Lipids detected by positive-mode LC-MS in the canine osteosarcoma cell line D17

D17 is a widely used canine osteosarcoma cell line. Here untreated cells grown in RPMI with fetal bovine serum were extracted for lipids and analysed by untargeted reversed-phase LC-MS in positive ion mode. The dataset was assembled to characterise lipid composition across canine cancer lines tested for sensitivity to ferroptosis, a form of cell death driven by peroxidation of polyunsaturated membrane lipids.

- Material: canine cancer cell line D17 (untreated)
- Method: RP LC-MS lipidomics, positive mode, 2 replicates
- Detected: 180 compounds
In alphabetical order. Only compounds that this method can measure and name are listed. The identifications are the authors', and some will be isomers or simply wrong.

CAR 18:1: seen in 1 of 2; CE 16:0; CE 16:1; CE 17:1; CE 18:1; CE 18:2; CE 18:3; CE 20:1; CE 20:2; CE 20:3; CE 20:4.
CE 20:5; CE 22:3; CE 22:4; CE 22:5; CE 22:6; CE 24:4; Cer 16:1;O2/24:0; Cer 18:0;O/22:0; Cer 18:0;O/24:0; Cer 18:0;O2/16:0; Cer 18:0;O2/22:0.
Cer 18:0;O2/24:0; Cer 18:0;O2/24:1; Cer 18:1;O/20:0; Cer 18:1;O/22:0; Cer 18:1;O/24:0; Cer 18:1;O/24:1: seen in 1 of 2; Cer 18:1;O/26:1 (tentative); Cer 18:1;O2/14:0; Cer 18:1;O2/15:0; Cer 18:1;O2/16:0; Cer 18:1;O2/18:0.
Cer 18:1;O2/20:0; Cer 18:1;O2/22:0; Cer 18:1;O2/22:1; Cer 18:1;O2/23:0; Cer 18:1;O2/24:0; Cer 18:1;O2/24:1; Cer 18:1;O2/26:0; Cer 18:1;O2/26:1; Cer 18:2;O2/16:0; Cer 18:2;O2/22:0; Cer 18:2;O2/23:0.
Cer 18:2;O2/24:0; Coenzyme Q10; DG 14:0_16:0; DG 14:0_16:1; DG 15:0_15:0: seen in 1 of 2; DG 16:0_16:0; DG 16:0_16:1; DG 16:0_17:1; DG 16:0_18:0; DG 16:0_18:1; DG 16:0_20:3.
DG 16:0_20:4; DG 16:0_22:0; DG 16:0_22:1; DG 16:0_24:0; DG 16:0_24:1; DG 16:1_16:1; DG 16:1_18:1; DG 16:1_21:0; DG 16:1_24:0; DG 17:2_18:0; DG 18:0_18:0.
DG 18:0_18:1; DG 18:0_20:2; DG 18:0_20:4; DG 18:0_22:3 (tentative); DG 18:0_22:4; DG 18:0_22:5; DG 18:1_18:1; DG 18:1_18:2; DG 18:1_19:1; DG 18:1_20:2; DG 18:1_20:4.
DG 18:1_22:1; DG 18:1_22:2; DG 18:1_22:3 (tentative); DG 18:1_22:4; DG 18:1_22:5; DG 18:1_22:6; DG 18:1_24:0; DG 18:1_24:1; DG 18:1_24:4; Hex2Cer 18:1;O2/16:0; Hex2Cer 18:1;O2/22:0.
Hex2Cer 18:1;O2/24:0; Hex2Cer 18:1;O2/24:1; Hex3Cer 18:1;O2/24:1; HexCer 18:1;O2/16:0; HexCer 18:1;O2/22:0; HexCer 18:1;O2/23:0; HexCer 18:1;O2/24:0; HexCer 18:1;O2/26:1; SM 32:0;O2; SM 32:1;O2; SM 32:2;O2.
SM 33:1;O2; SM 34:0;O2; SM 34:1;O2; SM 34:2;O2; SM 35:1;O2; SM 36:0;O2; SM 36:1;O2; SM 36:2;O2; SM 38:0;O2; SM 38:1;O2; SM 38:2;O2.
SM 40:0;O2; SM 40:1;O2; SM 41:1;O2; SM 42:1;O2; SM 42:2;O2; SM 42:3;O2; SM 44:1;O2; SM 44:2;O2; ST 27:1;O; ST 27:2;O; TG 12:0_12:0_14:0: seen in 1 of 2.
TG 12:0_12:0_16:0; TG 12:0_14:0_16:0; TG 13:0_14:0_16:0; TG 14:0_14:0_16:0; TG 14:0_14:0_16:1; TG 14:0_15:0_16:0; TG 14:0_15:0_18:1; TG 14:0_15:0_18:4; TG 14:0_16:0_16:0; TG 14:0_16:0_16:1; TG 14:0_16:0_18:1.
TG 14:0_16:1_17:1; TG 14:0_16:1_18:1; TG 15:0_16:0_16:0; TG 15:0_16:0_18:1; TG 15:0_16:1_18:1; TG 16:0_16:0_16:0; TG 16:0_16:0_18:0; TG 16:0_16:0_18:1; TG 16:0_16:1_18:1; TG 16:0_17:0_18:0; TG 16:0_17:0_18:1.
TG 16:0_17:1_18:1; TG 16:0_18:0_18:0; TG 16:0_18:0_18:1; TG 16:0_18:0_20:0; TG 16:0_18:1_18:1; TG 16:0_18:1_22:0; TG 16:0_18:1_22:1; TG 16:0_18:1_24:0; TG 16:0_18:1_24:1; TG 16:0_18:2_20:4; TG 16:1_18:1_18:1.
TG 16:1_18:1_18:2; TG 16:1_18:1_20:3; TG 16:1_18:1_24:1; TG 17:0_18:0_18:1; TG 17:0_18:1_18:1; TG 17:1_18:1_18:1; TG 17:1_18:1_18:2; TG 17:1_18:1_20:2; TG 17:1_18:1_22:1; TG 18:0_18:0_18:1; TG 18:0_18:1_18:1.
TG 18:0_18:1_19:1; TG 18:0_18:1_20:3; TG 18:0_18:1_24:0: seen in 1 of 2; TG 18:1_18:1_18:1; TG 18:1_18:1_18:2; TG 18:1_18:1_19:1; TG 18:1_18:1_20:1; TG 18:1_18:1_20:3; TG 18:1_18:1_22:2; TG 18:1_18:1_24:0; TG 18:1_18:1_24:1.
TG 18:1_18:1_24:5 (tentative); TG 18:1_18:2_24:1; TG 18:1_20:1_22:3; TG 18:1_20:1_24:1.

The list spans cholesteryl esters, ceramides including dihydroceramides, hexosylceramides, sphingomyelins, diacylglycerols and many triacylglycerols, with an oleoyl acylcarnitine also detected. Polyunsaturated chains (20:4, 22:5, 22:6) appear in cholesteryl esters and diacylglycerols. Glycerophospholipids are not part of this positive-mode list.